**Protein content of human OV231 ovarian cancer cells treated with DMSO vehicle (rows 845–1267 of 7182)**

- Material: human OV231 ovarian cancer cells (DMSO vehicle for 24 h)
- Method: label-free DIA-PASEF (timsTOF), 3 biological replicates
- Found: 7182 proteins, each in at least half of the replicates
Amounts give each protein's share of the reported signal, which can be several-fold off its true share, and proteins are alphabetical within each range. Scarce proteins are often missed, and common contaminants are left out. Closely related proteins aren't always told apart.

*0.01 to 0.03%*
ATP-binding cassette sub-family B member 6 (ABCB6); Iron-sulfur clusters transporter ABCB7, mitochondrial (ABCB7); Multidrug resistance-associated protein 1 (ABCC1); ATP-binding cassette sub-family F member 1 (ABCF1); Palmitoyl-protein thioesterase ABHD10, mitochondrial (ABHD10); Medium-chain specific acyl-CoA dehydrogenase, mitochondrial (ACADM); Peroxisomal acyl-coenzyme A oxidase 1 (ACOX1); Actin, gamma-enteric smooth muscle (ACTG2); Alpha-actinin-4 (ACTN4); Activity-dependent neuroprotector homeobox protein (ADNP); Acylglycerol kinase, mitochondrial (AGK); Adenosylhomocysteinase (AHCY); Aminoacyl tRNA synthase complex-interacting multifunctional protein 1 (AIMP1); Aldo-keto reductase family 1 member C1 (AKR1C1); Aldehyde dehydrogenase, mitochondrial (ALDH2); Alpha-aminoadipic semialdehyde dehydrogenase (ALDH7A1); 4-trimethylaminobutyraldehyde dehydrogenase (ALDH9A1); Acidic leucine-rich nuclear phosphoprotein 32 family member E (ANP32E); Aminopeptidase N (ANPEP); DNA repair nuclease/redox regulator APEX1 (APEX1); Apoptosis inhibitor 5 (API5); DNA dC->dU-editing enzyme APOBEC-3B (APOBEC3B); DNA dC->dU-editing enzyme APOBEC-3C (APOBEC3C); Apolipoprotein L2 (APOL2); RNA helicase aquarius (AQR).
Rho GDP-dissociation inhibitor 1 (ARHGDIA); ADP-ribosylation factor-like protein 6-interacting protein 1 (ARL6IP1); Bifunctional purine biosynthesis protein ATIC (ATIC); Endoplasmic reticulum transmembrane helix translocase (ATP13A1); Sodium/potassium-transporting ATPase subunit beta-1 (ATP1B1); V-type proton ATPase subunit S1 (ATP6AP1); V-type proton ATPase 116 kDa subunit a 1 (ATP6V0A1); V-type proton ATPase subunit d 1 (ATP6V0D1); V-type proton ATPase catalytic subunit A (ATP6V1A); Serine/threonine-protein kinase ATR (ATR); Lipid droplet-regulating VLDL assembly factor AUP1 (AUP1); BAG family molecular chaperone regulator 2 (BAG2); Branched-chain-amino-acid aminotransferase, mitochondrial (BCAT2); Bcl-2-like protein 13 (BCL2L13); Mitochondrial chaperone BCS1 (BCS1L); Transcription factor TFIIIB component B'' homolog (BDP1); Bridge-like lipid transfer protein family member 2 (BLTP2); Ribosome biogenesis protein BMS1 homolog (BMS1); BolA-like protein 2 (BOLA2); Transcription factor BTF3 (BTF3); Calmodulin-1 (CALM1/CALM2/CALM3); Calumenin (CALU); Catalase (CAT); Cell cycle and apoptosis regulator protein 2 (CCAR2); Cyclin-K (CCNK).
T-complex protein 1 subunit theta (CCT8); CD151 antigen (CD151); CD81 antigen (CD81); Cell division cycle 5-like protein (CDC5L); CCAAT/enhancer-binding protein zeta (CEBPZ); Centrosomal protein of 85 kDa (CEP85); Ceramide synthase 2 (CERS2); Ceramide synthase 6 (CERS6); MICOS complex subunit MIC19 (CHCHD3); Chromodomain-helicase-DNA-binding protein 1 (CHD1); Calcineurin B homologous protein 1 (CHP1); CDGSH iron-sulfur domain-containing protein 1 (CISD1); H(+)/Cl(-) exchange transporter 7 (CLCN7); Chloride intracellular channel protein 1 (CLIC1); Battenin (CLN3); Mitochondrial disaggregase (CLPB); ATP-dependent clpX-like chaperone, mitochondrial (CLPX); Protein canopy homolog 2 (CNPY2); Cytochrome c oxidase assembly factor 3 homolog, mitochondrial (COA3); Coatomer subunit alpha (COPA); Coatomer subunit beta (COPB1); Cleavage and polyadenylation specificity factor subunit 3 (CPSF3); Cleavage and polyadenylation specificity factor subunit 7 (CPSF7); Quinone oxidoreductase (CRYZ); Cold shock domain-containing protein E1 (CSDE1).
Cleavage stimulation factor subunit 3 (CSTF3); CTD small phosphatase-like protein 2 (CTDSPL2); Src substrate cortactin (CTTN); Aspartate--tRNA ligase, mitochondrial (DARS2); Acyl-CoA-binding protein (DBI); DDB1- and CUL4-associated factor 13 (DCAF13); DNA damage-binding protein 1 (DDB1); D-dopachrome decarboxylase (DDT); Probable ATP-dependent RNA helicase DDX52 (DDX52); ATP-dependent RNA helicase DDX54 (DDX54); 2,4-dienoyl-CoA reductase [(3E)-enoyl-CoA-producing], mitochondrial (DECR1); Derlin-1 (DERL1); Diablo IAP-binding mitochondrial protein (DIABLO); Dihydrolipoyllysine-residue succinyltransferase component of 2-oxoglutarate dehydrogenase complex, mitochondrial (DLST); DnaJ homolog subfamily A member 3, mitochondrial (DNAJA3); DnaJ homolog subfamily B member 1 (DNAJB1); DnaJ homolog subfamily C member 11 (DNAJC11); Dolichol-phosphate mannosyltransferase subunit 1 (DPM1); Deoxyuridine 5'-triphosphate nucleotidohydrolase, mitochondrial (DUT); Cytoplasmic dynein 1 heavy chain 1 (DYNC1H1); Enoyl-CoA hydratase, mitochondrial (ECHS1); Elongation factor 1-alpha 2 (EEF1A2); Elongation factor 1-delta (EEF1D); Protein EFR3 homolog A (EFR3A); Interferon-induced, double-stranded RNA-activated protein kinase (EIF2AK2).
Eukaryotic translation initiation factor 3 subunit A (EIF3A); Eukaryotic translation initiation factor 3 subunit C (EIF3C); Eukaryotic translation initiation factor 3 subunit E (EIF3E); Eukaryotic translation initiation factor 3 subunit F (EIF3F); Eukaryotic translation initiation factor 3 subunit I (EIF3I); Elongin-C (ELOC); Endoplasmic reticulum membrane protein complex subunit 7 (EMC7); Emerin (EMD); Echinoderm microtubule-associated protein-like 4 (EML4); Transcription and mRNA export factor ENY2 (ENY2); Epithelial cell adhesion molecule (EPCAM); Endoplasmic reticulum-Golgi intermediate compartment protein 1 (ERGIC1); Exosome complex component 10 (EXOSC10); Ezrin (EZR); Oxaloacetate tautomerase FAHD1, mitochondrial (FAHD1); Protein FAM3C (FAM3C); Protocadherin Fat 1 (FAT1); F-box only protein 2 (FBXO2); F-BAR and double SH3 domains protein 2 (FCHSD2); NADPH:adrenodoxin oxidoreductase, mitochondrial (FDXR); Peptidyl-prolyl cis-trans isomerase FKBP3 (FKBP3); Peptidyl-prolyl cis-trans isomerase FKBP4 (FKBP4); Flotillin-1 (FLOT1); pre-rRNA 2'-O-ribose RNA methyltransferase FTSJ3 (FTSJ3); Frizzled-6 (FZD6).
Ras GTPase-activating protein-binding protein 2 (G3BP2); Polypeptide N-acetylgalactosaminyltransferase 2 (GALNT2); Glycine--tRNA ligase (GARS1); Elongation factor G, mitochondrial (GFM1); Golgi apparatus protein 1 (GLG1); Glutaminase kidney isoform, mitochondrial (GLS); Guanine nucleotide-binding protein G(i) subunit alpha-3 (GNAI3); Guanine nucleotide-binding protein G(I)/G(S)/G(O) subunit gamma-12 (GNG12); Nucleolar GTP-binding protein 2 (GNL2); Guanine nucleotide-binding protein-like 3 (GNL3); Glypican-1 (GPC1); Probable glutathione peroxidase 8 (GPX8); Glyoxylate reductase/hydroxypyruvate reductase (GRHPR); G-rich sequence factor 1 (GRSF1); Glutathione S-transferase kappa 1 (GSTK1); Glutathione S-transferase omega-1 (GSTO1); Glutathione S-transferase P (GSTP1); Histone H3.3 (H3-3A); Histone H3.1 (H3C1); HCLS1-associated protein X-1 (HAX1); Holocytochrome c-type synthase (HCCS); Histone deacetylase 2 (HDAC2); 3-hydroxyisobutyryl-CoA hydrolase, mitochondrial (HIBCH); HIG1 domain family member 2A, mitochondrial (HIGD2A); Hexokinase-2 (HK2).
High mobility group protein 20A (HMG20A); High mobility group protein B2 (HMGB2); Heterogeneous nuclear ribonucleoprotein U-like protein 1 (HNRNPUL1); Estradiol 17-beta-dehydrogenase 11 (HSD17B11); Inactive hydroxysteroid dehydrogenase-like protein 1 (HSDL1); Putative heat shock protein HSP 90-beta 4 (HSP90AB4P); Heat shock 70 kDa protein 4 (HSPA4); Heat shock protein 105 kDa (HSPH1); Isocitrate dehydrogenase [NADP], mitochondrial (IDH2); Insulin-like growth factor 2 mRNA-binding protein 1 (IGF2BP1); Insulin-like growth factor 2 mRNA-binding protein 3 (IGF2BP3); 2-hydroxyacyl-CoA lyase 2 (ILVBL); U3 small nucleolar ribonucleoprotein protein IMP3 (IMP3); Ras GTPase-activating-like protein IQGAP1 (IQGAP1); Pre-mRNA-splicing factor ISY1 homolog (ISY1); Lysine-specific histone demethylase 1A (KDM1A); Importin subunit alpha-3 (KPNA4); KRR1 small subunit processome component homolog (KRR1); Keratin, type I cytoskeletal 18 (KRT18); Lysosome-associated membrane glycoprotein 2 (LAMP2); Ragulator complex protein LAMTOR1 (LAMTOR1); Ragulator complex protein LAMTOR3 (LAMTOR3); Lysocardiolipin acyltransferase 1 (LCLAT1); Galectin-3-binding protein (LGALS3BP); Leucyl-cystinyl aminopeptidase (LNPEP).
U6 snRNA-associated Sm-like protein LSm2 (LSM2); U6 snRNA-associated Sm-like protein LSm8 (LSM8); Putative RNA-binding protein Luc7-like 1 (LUC7L); Putative RNA-binding protein Luc7-like 2 (LUC7L2); Cell growth-regulating nucleolar protein (LYAR); Lysosomal alpha-mannosidase (MAN2B1); Mesencephalic astrocyte-derived neurotrophic factor (MANF); Microtubule-associated protein tau (MAPT); E3 ubiquitin-protein ligase MARCHF5 (MARCHF5); Methionine--tRNA ligase, cytoplasmic (MARS1); Calcium uniporter protein, mitochondrial (MCU); Malate dehydrogenase, cytoplasmic (MDH1); Methionine aminopeptidase 1 (METAP1); Microfibrillar-associated protein 1 (MFAP1); Mitofusin-1 (MFN1); Mitofusin-2 (MFN2); Microsomal glutathione S-transferase 1 (MGST1); Melanoma inhibitory activity protein 2 (MIA2); Transport and Golgi organization protein 1 homolog (MIA3); Mitochondrial intermediate peptidase (MIPEP); Proliferation marker protein Ki-67 (MKI67); Helicase MOV-10 (MOV10); Mitochondrial pyruvate carrier 1 (MPC1); Mitochondrial pyruvate carrier 2 (MPC2); M-phase phosphoprotein 8 (MPHOSPH8).
Large ribosomal subunit protein uL15m (MRPL15); Large ribosomal subunit protein uL2m (MRPL2); Large ribosomal subunit protein uL22m (MRPL22); Large ribosomal subunit protein uL24m (MRPL24); Large ribosomal subunit protein bL28m (MRPL28); Large ribosomal subunit protein uL30m (MRPL30); Large ribosomal subunit protein bL35m (MRPL35); Large ribosomal subunit protein mL39 (MRPL39); Large ribosomal subunit protein uL4m (MRPL4); Large ribosomal subunit protein mL41 (MRPL41); Large ribosomal subunit protein mL44 (MRPL44); Large ribosomal subunit protein mL46 (MRPL46); Large ribosomal subunit protein bL9m (MRPL9); Small ribosomal subunit protein uS14m (MRPS14); Small ribosomal subunit protein bS16m (MRPS16); Small ribosomal subunit protein uS17m (MRPS17); Large ribosomal subunit protein mL65 (MRPS30); Small ribosomal subunit protein uS5m (MRPS5); Small ribosomal subunit protein uS7m (MRPS7); Small ribosomal subunit protein uS9m (MRPS9); Methylsterol monooxygenase 1 (MSMO1); Cytochrome c oxidase subunit 3 (MT-CO3); NADH-ubiquinone oxidoreductase chain 1 (MT-ND1); Metastasis-associated protein MTA2 (MTA2); Protein LYRIC (MTDH).
Monofunctional C1-tetrahydrofolate synthase, mitochondrial (MTHFD1L); Bifunctional methylenetetrahydrofolate dehydrogenase/cyclohydrolase, mitochondrial (MTHFD2); Exosome RNA helicase MTR4 (MTREX); Myeloid-derived growth factor (MYDGF); Myosin light polypeptide 6 (MYL6); Unconventional myosin-Ic (MYO1C); Myoferlin (MYOF); NAD(P)H-hydrate epimerase (NAXE); Nuclear cap-binding protein subunit 1 (NCBP1); NADH dehydrogenase [ubiquinone] 1 alpha subcomplex subunit 6 (NDUFA6); NADH dehydrogenase [ubiquinone] 1 alpha subcomplex subunit 7 (NDUFA7); NADH dehydrogenase [ubiquinone] 1 alpha subcomplex assembly factor 4 (NDUFAF4); NADH dehydrogenase [ubiquinone] 1 beta subcomplex subunit 1 (NDUFB1); NADH dehydrogenase [ubiquinone] 1 beta subcomplex subunit 6 (NDUFB6); NADH dehydrogenase [ubiquinone] iron-sulfur protein 6, mitochondrial (NDUFS6); NADH dehydrogenase [ubiquinone] flavoprotein 2, mitochondrial (NDUFV2); NFU1 iron-sulfur cluster scaffold homolog, mitochondrial (NFU1); Neuroguidin (NGDN); Nucleolar complex protein 2 homolog (NOC2L); Nucleolar protein 10 (NOL10); Nucleolar protein 6 (NOL6); Polynucleotide 5'-hydroxyl-kinase NOL9 (NOL9); H/ACA ribonucleoprotein complex subunit 3 (NOP10); Nucleolar protein 14 (NOP14); NPC intracellular cholesterol transporter 1 (NPC1).
NPC intracellular cholesterol transporter 2 (NPC2); Ribosome biogenesis protein NSA2 homolog (NSA2); Nucleobindin-1 (NUCB1); Nucleobindin-2 (NUCB2); Nuclear pore complex protein Nup107 (NUP107); Nuclear pore complex protein Nup133 (NUP133); Nuclear pore complex protein Nup160 (NUP160); Nucleoporin NUP188 (NUP188); Nuclear pore membrane glycoprotein 210 (NUP210); Nucleoporin Nup37 (NUP37); Nucleoporin Nup43 (NUP43); OCIA domain-containing protein 1 (OCIAD1); Protein odr-4 homolog (ODR4); Prolyl 4-hydroxylase subunit alpha-2 (P4HA2); Proliferation-associated protein 2G4 (PA2G4); Polyadenylate-binding protein 4 (PABPC4); Poly(rC)-binding protein 1 (PCBP1); Phosphoenolpyruvate carboxykinase [GTP], mitochondrial (PCK2); Proliferating cell nuclear antigen (PCNA); Sister chromatid cohesion protein PDS5 homolog B (PDS5B); Proline-, glutamic acid- and leucine-rich protein 1 (PELP1); PHD finger-like domain-containing protein 5A (PHF5A); GPI-anchor transamidase (PIGK); GPI-anchor transamidase component PIGS (PIGS); GPI-anchor transamidase component PIGT (PIGT).
Polyribonucleotide nucleotidyltransferase 1, mitochondrial (PNPT1); GDP-fucose protein O-fucosyltransferase 1 (POFUT1); Polymerase delta-interacting protein 2 (POLDIP2); Polymerase delta-interacting protein 3 (POLDIP3); Serum paraoxonase/arylesterase 2 (PON2); Peptidyl-prolyl cis-trans isomerase F, mitochondrial (PPIF); Peptidyl-prolyl cis-trans isomerase G (PPIG); Serine/threonine-protein phosphatase PP1-beta catalytic subunit (PPP1CB); Palmitoyl-protein thioesterase 1 (PPT1); Lysosomal Pro-X carboxypeptidase (PRCP); Guanine nucleotide-exchange factor SEC12 (PREB); Serine/threonine-protein kinase PRP4 homolog (PRP4K); U4/U6 small nuclear ribonucleoprotein Prp3 (PRPF3); U4/U6 small nuclear ribonucleoprotein Prp31 (PRPF31); Prosaposin (PSAP); Phosphoserine aminotransferase (PSAT1); Proteasome subunit alpha type-3 (PSMA3); Proteasome subunit alpha type-6 (PSMA6); Proteasome subunit beta type-2 (PSMB2); Proteasome subunit beta type-5 (PSMB5); 26S proteasome regulatory subunit 4 (PSMC1); 26S proteasome non-ATPase regulatory subunit 1 (PSMD1); 26S proteasome non-ATPase regulatory subunit 11 (PSMD11); 26S proteasome non-ATPase regulatory subunit 2 (PSMD2); Proteasome activator complex subunit 2 (PSME2).
Polypyrimidine tract-binding protein 3 (PTBP3); Small ribosomal subunit protein mS39 (PTCD3); Prostaglandin E synthase 2 (PTGES2); Tyrosine-protein phosphatase non-receptor type 1 (PTPN1); Peptidyl-tRNA hydrolase 2, mitochondrial (PTRH2); Poly(U)-binding-splicing factor PUF60 (PUF60); Pumilio homolog 3 (PUM3); Periodic tryptophan protein 2 homolog (PWP2); Pyrroline-5-carboxylate reductase 2 (PYCR2); Glutamine--tRNA ligase (QARS1); Coiled-coil domain-containing protein R3HCC1L (R3HCC1L); Ras-related protein Rab-14 (RAB14); Ras-related protein Rab-18 (RAB18); mRNA export factor RAE1 (RAE1); Ras-related protein Ral-A (RALA); Ras-related protein Ral-B (RALB); E3 SUMO-protein ligase RanBP2 (RANBP2); Arginine--tRNA ligase, cytoplasmic (RARS1); RNA-binding protein 12B (RBM12B); Splicing factor 45 (RBM17); RNA-binding protein 42 (RBM42); RCC1-like G exchanging factor-like protein (RCC1L); Retinol dehydrogenase 10 (RDH10); Receptor expression-enhancing protein 5 (REEP5); Transforming protein RhoA (RHOA).
Telomere-associated protein RIF1 (RIF1); GTP-binding protein Rit1 (RIT1); E3 ubiquitin-protein ligase RING2 (RNF2); E3 ubiquitin-protein ligase RNF6 (RNF6); RNA-binding protein with serine-rich domain 1 (RNPS1); Large ribosomal subunit protein eL36 (RPL36); Small ribosomal subunit protein uS19 (RPS15); Ras-related GTP-binding protein C (RRAGC); Ras-related protein R-Ras (RRAS); RRP15-like protein (RRP15); Ribosomal RNA-processing protein 7 homolog A (RRP7A); Reticulon-3 (RTN3); RNA transcription, translation and transport factor protein (RTRAF); RuvB-like 2 (RUVBL2); U4/U6.U5 tri-snRNP-associated protein 1 (SART1); SR-related and CTD-associated factor 4 (SCAF4); Secretory carrier-associated membrane protein 3 (SCAMP3); 45 kDa calcium-binding protein (SDF4); Protein transport protein Sec23A (SEC23A); Protein sel-1 homolog 1 (SEL1L); Splicing factor 1 (SF1); Splicing factor 3B subunit 5 (SF3B5); Sigma non-opioid intracellular receptor 1 (SIGMAR1); Solute carrier family 12 member 2 (SLC12A2); Electrogenic aspartate/glutamate antiporter SLC25A12, mitochondrial (SLC25A12).
Equilibrative nucleoside transporter 1 (SLC29A1); High affinity cationic amino acid transporter 1 (SLC7A1); Large neutral amino acids transporter small subunit 1 (SLC7A5); SAFB-like transcription modulator (SLTM); SWI/SNF complex subunit SMARCC2 (SMARCC2); Structural maintenance of chromosomes protein 1A (SMC1A); Essential MCU regulator, mitochondrial (SMDT1); SNW domain-containing protein 1 (SNW1); Spectrin alpha chain, non-erythrocytic 1 (SPTAN1); Sulfide:quinone oxidoreductase, mitochondrial (SQOR); Signal recognition particle 14 kDa protein (SRP14); Serine/arginine repetitive matrix protein 1 (SRRM1); Serine/arginine-rich splicing factor 11 (SRSF11); Stomatin (STOM); Succinate--CoA ligase [ADP/GDP-forming] subunit alpha, mitochondrial (SUCLG1); Succinate--CoA ligase [GDP-forming] subunit beta, mitochondrial (SUCLG2); Transcription elongation factor SPT6 (SUPT6H); Dimethyladenosine transferase 2, mitochondrial (TFB2M); tRNA (32-2'-O)-methyltransferase regulator THADA (THADA); Mitochondrial import inner membrane translocase subunit Tim13 (TIMM13); Mitochondrial import inner membrane translocase subunit Tim17-A (TIMM17A); Mitochondrial import inner membrane translocase subunit Tim29 (TIMM29); Complex I assembly factor TIMMDC1, mitochondrial (TIMMDC1); Transketolase-like protein 2 (TKTL2); Transmembrane 9 superfamily member 4 (TM9SF4).
Transmembrane emp24 domain-containing protein 2 (TMED2); Transmembrane emp24 domain-containing protein 3 (TMED3); Transmembrane protein 126A (TMEM126A); Putative divalent cation/proton antiporter TMEM165 (TMEM165); Trimeric intracellular cation channel type B (TMEM38B); Transmembrane protein 70, mitochondrial (TMEM70); Thymosin beta-10 (TMSB10); Protein O-mannosyl-transferase TMTC3 (TMTC3); Thioredoxin-related transmembrane protein 2 (TMX2); Transportin-1 (TNPO1); Torsin-1A-interacting protein 1 (TOR1AIP1); Tropomyosin alpha-3 chain (TPM3); Nucleoprotein TPR (TPR); TraB domain-containing protein (TRABD); Translocating chain-associated membrane protein 1 (TRAM1); tRNA methyltransferase 10 homolog C (TRMT10C); Dolichyl-diphosphooligosaccharide--protein glycosyltransferase subunit TUSC3 (TUSC3); Thioredoxin, mitochondrial (TXN2); Thioredoxin reductase 1, cytoplasmic (TXNRD1); Ubiquitin-like modifier-activating enzyme 1 (UBA1); Ubiquitin-conjugating enzyme E2 D2 (UBE2D2); Ubiquitin carboxyl-terminal hydrolase isozyme L1 (UCHL1); E3 UFM1-protein ligase 1 (UFL1); Ufm1-specific protease 2 (UFSP2); UDP-glucose:glycoprotein glucosyltransferase 1 (UGGT1).
E3 ubiquitin-protein ligase UHRF1 (UHRF1); Nucleolar pre-ribosomal-associated protein 1 (URB1); U3 small nucleolar RNA-associated protein 14 homolog A (UTP14A); Guanine nucleotide exchange factor VAV2 (VAV2); Vascular cell adhesion protein 1 (VCAM1); Vinculin (VCL); Vacuole membrane protein 1 (VMP1); Vacuolar protein sorting-associated protein 35 (VPS35); Vacuolar protein sorting-associated protein 45 (VPS45); Serine/threonine-protein kinase VRK1 (VRK1); von Willebrand factor A domain-containing protein 8 (VWA8); WW domain-binding protein 11 (WBP11); WD repeat and FYVE domain-containing protein 1 (WDFY1); WD repeat-containing protein 18 (WDR18); WD repeat-containing protein 75 (WDR75); Exportin-1 (XPO1); 5'-3' exoribonuclease 2 (XRN2); Y-box-binding protein 1 (YBX1); 14-3-3 protein gamma (YWHAG); Zinc finger and BTB domain-containing protein 7A (ZBTB7A); CAAX prenyl protease 1 homolog (ZMPSTE24); BUB3-interacting and GLEBS motif-containing protein ZNF207 (ZNF207); DBIRD complex subunit ZNF326 (ZNF326).